## CAR 8:0;OH

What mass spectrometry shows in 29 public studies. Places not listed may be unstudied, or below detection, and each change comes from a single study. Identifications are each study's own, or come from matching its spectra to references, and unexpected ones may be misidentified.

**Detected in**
blood plasma (Homo sapiens)  9 studies
skeletal muscle (Bos taurus)  2 studies
liver (Mus musculus)  2 studies
blood serum (Mus musculus)  2 studies
right ventricle (Rattus norvegicus)  2 studies
HOG cells (Homo sapiens)  1 study
neutrophils (Homo sapiens)  1 study
left ventricle (Homo sapiens)  1 study
epididymal adipose tissue (Mus musculus)  1 study
cerebral cortex (Mus musculus)  1 study
skeletal muscle (Mus musculus)  1 study
colon (Mus musculus)  1 study
spleen (Mus musculus)  1 study
lung (Mus musculus)  1 study
skeletal muscle (tibialis anterior) (Mus musculus)  1 study
skeletal muscle (upper arm) (Mus musculus)  1 study
intestinal epithelial cells (Mus musculus)  1 study
peripheral blood mononuclear cells (Mus musculus)  1 study
spleen macrophages (Mus musculus)  1 study
liver macrophages (Mus musculus)  1 study
heart (Mus musculus)  1 study
kidney (Mus musculus)  1 study
gastrocnemius muscle (Mus musculus)  1 study
hippocampus (Rattus norvegicus)  1 study
gastrocnemius muscle (Rattus norvegicus)  1 study
heart (Rattus norvegicus)  1 study
kidney (Rattus norvegicus)  1 study
lung (Rattus norvegicus)  1 study
liver (Rattus norvegicus)  1 study
brown adipose tissue (Rattus norvegicus)  1 study
white adipose tissue (Rattus norvegicus)  1 study

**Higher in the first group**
human HOG oligodendroglioma cells expressing IDH1 R132H vs human HOG oligodendroglioma cells expressing empty vector; IDH1 R132H vs empty vector, both with DMSO: 1.9x (n=8)
intestinal epithelial cells from the proximal small intestine of adult Dars2 fl/fl mice; Dars2 knockout vs control, both Dars2 fl/fl mice given tamoxifen: 1.9x (n=8)
spleen of mice; 7 Gy irradiation vs not irradiated, both iron-infused: 1.6x (n=5)

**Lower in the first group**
human HOG oligodendroglioma cells expressing IDH1 R132H; BAY 2402234 vs DMSO, in IDH1 R132H cells: 2.5x (n=8)
liver macrophages from adult female mice; beta-thalassemia (Hbbth3/+) vs wild type: 2.2x (n=11)